**Arabidopsis thaliana At4g36700 – Vicilin-like seed storage protein At4g36700**

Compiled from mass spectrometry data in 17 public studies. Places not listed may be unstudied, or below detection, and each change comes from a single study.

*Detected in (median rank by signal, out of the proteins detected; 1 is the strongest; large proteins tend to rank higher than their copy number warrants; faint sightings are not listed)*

  seed | rank 18 of 1400 (3 studies, 15 to 120)
  dry seed | rank 39 of 2800 (1 study)
  seedling | rank 470 of 4900 (7 studies, 95 to 4200)

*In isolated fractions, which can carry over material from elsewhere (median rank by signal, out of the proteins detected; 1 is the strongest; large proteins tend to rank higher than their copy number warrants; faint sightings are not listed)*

  seed, polysomes | rank 14 of 5300 (1 study)
  seed, monosomes | rank 49 of 6300 (1 study)
  hypocotyl, membranes | rank 270 of 910 (1 study)
  hypocotyl, cytosol | rank 680 of 2900 (1 study)

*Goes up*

  seedlings of Arabidopsis thaliana Col-0 | 150 mM NaCl for 2 days vs untreated, in Col-0 | quantified only in Col-0 salt (n=3)
  rof1 rof2 double mutant Arabidopsis thaliana seedlings vs wild-type Arabidopsis thaliana seedlings | rof1 rof2 double mutant vs wild type, both at 22 °C | 1.9× (n=3)

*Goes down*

  seeds of Arabidopsis thaliana Col-0 | 48 h vs 26 h after imbibition | 1.7× (n=3)
  seeds of Arabidopsis thaliana Col-0 | 72 h vs 48 h after imbibition | 1.6× (n=3)
  seeds of Arabidopsis thaliana accession Cvi-0 | imbibed (48 h) vs after-ripened seeds, monosomal fraction | 2.1× (n=3)
  whole seedlings of Arabidopsis thaliana Col-0 grown 3 days in the dark | 24 h white light vs 0 h (etiolated) | 1.9× (n=3)
  whole seedlings of Arabidopsis thaliana Col-0 grown 3 days in the dark | 48 h white light vs 0 h (etiolated) | 3.5× (n=3)
  whole seedlings of Arabidopsis thaliana Col-0 grown 3 days in the dark | 72 h white light vs 0 h (etiolated) | 6.8× (n=3)
  whole seedlings of Arabidopsis thaliana Col-0 grown 3 days in the dark | 96 h white light vs 0 h (etiolated) | 5.4× (n=3)
  3-day-old Arabidopsis thaliana seedlings | heterozygous uS10c deletion vs wild type | 2.8× (n=3)

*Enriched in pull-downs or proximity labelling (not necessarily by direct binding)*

  streptavidin pull-downs from 5-day-old Arabidopsis thaliana seedlings | nuclear TurboID-YFP-NLS vs wild type, both with 50 µM biotin for 3 h | 3× (n=3)
  streptavidin pull-downs from 10-day-old Arabidopsis thaliana seedlings | ACINUS-TurboID vs TurboID-YFP control | quantified only in ACINUS-TurboID (n=3)
  streptavidin pull-downs from 7-day-old Arabidopsis thaliana seedlings expressing TurboID-Venus-ROP6 vs streptavidin pull-downs from 7-day-old Arabidopsis thaliana seedlings expressing TurboID-YFP | TurboID-ROP6 pull-down vs TurboID-YFP alone, both IAA-treated | quantified only in ROP6 IAA (n=3)